**Beta-galactosidase 9 (BGAL9), Arabidopsis thaliana**

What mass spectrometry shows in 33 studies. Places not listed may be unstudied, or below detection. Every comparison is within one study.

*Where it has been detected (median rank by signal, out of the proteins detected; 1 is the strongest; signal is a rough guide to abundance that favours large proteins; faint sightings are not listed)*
- leaf epidermis; #790 of 3700 (1 study)
- seed; #1400 of 7800 (1 study)
- leaf epidermis (Arabidopsis thaliana with Fusarium graminearum); #1200 of 3600 (1 study)
- rosette; #1300 of 2500 (1 study)
- root; #2100 of 6600 (5 studies, 1100 to 3900)
- leaf; #1500 of 3000 (5 studies, 1100 to 1800)
- cell suspension culture; #1900 of 4800 (1 study)
- whole plant; #2300 of 4800 (4 studies, 1000 to 3400)
- seedling; #2400 of 4900 (10 studies, middle half 2000 to 2900)
- cultured cells; #3100 of 5100 (2 studies, 1900 to 4200)
- shoot; #3200 of 5200 (4 studies, 2100 to 3900)

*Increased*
- seeds of Arabidopsis thaliana accession Cvi-0 vs seeds of Arabidopsis thaliana accession Col-0 | Cvi-0 vs Col-0, imbibed seeds, monosomal fraction | 2.3x (n=3)
- 3-day-old Arabidopsis thaliana seedlings | heterozygous uS10c deletion vs wild type | quantified only in uS10c het (n=3)
- 6-day-old Arabidopsis thaliana gun1-102 mutant seedlings | lincomycin vs untreated, in gun1-102 mutant | 3.9x (n=3)
- Arabidopsis thaliana plants | carbon starvation vs control with carbon, in atg5 knockout | 1.8x (n=4)

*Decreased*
- Arabidopsis thaliana plants | nitrogen starvation vs control with nitrogen, in atg7 knockout | 1.6x (n=4)
- Arabidopsis thaliana plants | nitrogen starvation vs control with nitrogen, in atg8 nine-gene mutant | 1.5x (n=4)